Title: Danio rerio Translation machinery-associated protein 16 (tma16)

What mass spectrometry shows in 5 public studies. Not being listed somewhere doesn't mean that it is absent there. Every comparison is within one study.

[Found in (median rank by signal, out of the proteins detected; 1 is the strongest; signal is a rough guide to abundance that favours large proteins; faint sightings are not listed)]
  PAC2 cells: #2400 of 6400 (1 study)
  larva: #3200 of 6000 (1 study)
  sperm: #3300 of 4700 (1 study)
  larval trunk: #4400 of 6800 (1 study)
  embryo: #4800 of 7700 (1 study)

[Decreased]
  zebrafish PAC2 embryonic cell line cultured cells | day 14 (stationary phase) vs day 8 (exponential phase) | 2-fold (n=4)
  zebrafish PAC2 embryonic cell line cultured cells | day 28 (late stationary phase) vs day 4 (early exponential phase) | 2-fold (n=3)
  zebrafish PAC2 embryonic cell line cultured cells | day 18 (early stationary phase) vs day 7 (mid-exponential phase) | 1.9-fold (n=3)